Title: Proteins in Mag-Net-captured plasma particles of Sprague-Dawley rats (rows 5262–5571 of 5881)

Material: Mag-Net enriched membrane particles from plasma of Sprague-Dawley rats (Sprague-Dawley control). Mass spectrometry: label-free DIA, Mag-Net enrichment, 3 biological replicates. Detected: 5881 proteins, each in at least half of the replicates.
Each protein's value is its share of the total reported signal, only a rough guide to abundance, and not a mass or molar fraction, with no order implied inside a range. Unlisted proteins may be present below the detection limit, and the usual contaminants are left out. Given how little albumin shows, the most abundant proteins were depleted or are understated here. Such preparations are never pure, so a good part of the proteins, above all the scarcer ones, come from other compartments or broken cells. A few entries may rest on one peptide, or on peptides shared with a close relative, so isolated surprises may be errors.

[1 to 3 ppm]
- Aasdhppt
- Abcg3l2
- Abhd1
- Acap3
- Acbd4
- Ackr1
- Actl6a
- Add2
- Ado
- Afg3l1
- Ago1
- Akap9
- Aldh1l2
- Alg1
- Alg6
- Alox15
- Amph
- Angel2
- Angptl4
- Ankhd1
- Ankrd49
- Anxa5
- Aoc3
- Ap5z1
- Api5
- Arg1
- Arhgap15
- Arhgef3
- Asrgl1
- Asxl1
- Atf6b
- Atp7a
- B3gnt5
- B4gat1
- Bcl10
- Bicd1
- Bmt2
- Bpnt1
- C1qtnf6
- Cacul1
- Camk1d
- Camkk2
- Camsap1
- Carhsp1
- Cars2
- Cbx3
- Ccl25
- Cd109
- Cd2
- Cdh23
- Cep41
- Ces1f
- Ces2c
- Chad
- Chic2
- Chid1
- Chn1
- Ckap2
- Cldn3
- Cnksr3
- Cnot7
- Cpsf6
- Crlf2
- Csnk1g2
- Cspg4b
- Cspg5
- Ctif
- Ctrb1
- Ctse
- Ctsh
- Cuta
- Cybb
- Cyp2c6
- Cyp2t1
- Cyp8b1
- Dars2
- Ddr1
- Ddx39a
- Deptor
- Dhfr
- Dhx57
- Dmac2l
- Dph2
- Dph6
- Dtd2
- Dusp3
- Dvl3
- Edf1
- ENSRNOG00000063280
- ENSRNOG00000064415
- ENSRNOG00000064626
- Evi5
- Ext2
- Extl1
- Fam241a
- Fat3
- Fbp1
- Fbxo38
- Fgfr3
- Fhl2
- Flvcr1
- Fmo4
- Foxo3
- Galnt12
- Gbp6
- Gfm2
- Ghdc
- Gpatch2l
- Gpnmb
- Gpt2
- Gramd1a
- Gsdma
- Gtdc1
- Gxylt1
- H1f10
- Hace1
- Haus1
- Hdac1
- Heatr6
- Hnrnpab
- Hnrnph3
- Hnrnpl
- Hnrnpm
- Ibtk
- Ifrd1
- Il2rg
- Immp1l
- Islr
- Isoc1
- Itgb1bp2
- Itpk1
- Jph1
- Kbtbd2
- Khsrp
- Kif7
- Klhl28
- Klhl31
- Lgr4
- Limd2
- Llgl1
- Lnx2
- LOC100360761
- LOC680825
- Lrig2
- Lrrc20
- Lrrk2
- Lrsam1
- Ltbp3
- Manea
- Map1lc3a
- Map3k3
- Max
- Mblac2
- Mcpt2
- Mdga1
- Mdm1
- Mettl15
- Mien1
- Mocs3
- Mrc2
- Mrpl1
- Mrpl28
- Mrpl38
- Mrpl40
- Mrpl43
- Mrpl44
- Mrpl58
- Mrps15
- Mrps21
- Mrps30
- Mrps35
- Mrps9
- Ms4a1
- Mt-co3
- Mt-nd2
- Myo1d
- Mzt1
- Nagpa
- Nav2
- Nbeal1
- Ncapg
- Ncbp1
- Ncf2
- Ncl
- Nenf
- Niban2
- Ninj1
- Nono
- Nprl2
- Nudt1
- Nudt13
- Nxn
- O55006, Protein RoBo-1
- Otud6b
- Pank2
- Papln
- Pask
- Pde6c
- Pdk2
- Pdzk1
- Pex13
- Pik3r6
- Pld3
- Plpbp
- Plpp6
- Polr2b
- Polr2g
- Polr2m
- Ppil1
- Ppil3
- Ppp3cc
- Prkce
- Prmt9
- Prokr1
- Ptgr1
- Ptgr2
- Ptpmt1
- Ptpn18
- Ptpn2
- Rapgef1
- Rbbp9
- Rbks
- Rbm4b
- Rcbtb1
- Rdh13
- Rdh16
- Retn
- Retnlg
- Ripor1
- Rnf13
- Rnf141
- Rnf146
- Rnf41
- Rnft1
- Rps6kc1
- RragB
- RT1-Bb
- S100a10
- S100a16
- S100b
- Sbno1
- Scg3
- Scgb1c1
- Sdc2
- Serpine1
- Setd7
- Sf3b4
- Sh2b3
- Sh3bgr
- Sh3pxd2a
- Sh3rf1
- Slc30a6
- Slc35c2
- Slc36a4
- Slc39a6
- Slc7a1
- Slc9a6
- Smarce1
- Smim26
- Snca
- Snrpf
- Snx11
- Soga1
- Sos2
- Sqor
- Srp14
- Srpx
- Srxn1
- St8sia3
- Stx3
- Supt16h
- Szt2
- Tacc2
- Tarbp2
- Tbc1d4
- Tfcp2
- Thpo
- Tmem129
- Tmem132a
- Tmem186
- Tmsb10
- Tnfrsf21
- Tnfsf12
- Tnn
- Tpk1
- Trim35
- Trim59
- Trmt10c
- Tspan8
- Tsr2
- Tti1
- Tti2
- Ube3b
- Ubqln4
- Ugdh
- Vamp2
- Vash1
- Vopp1
- Vps13d
- Vps8
- Wdr82
- Wfikkn2
- Whamm
- Wwp1
- Xpo5
- Ythdf1
- Zc3h4
- Zdhhc6
- Zfr
- Znfx1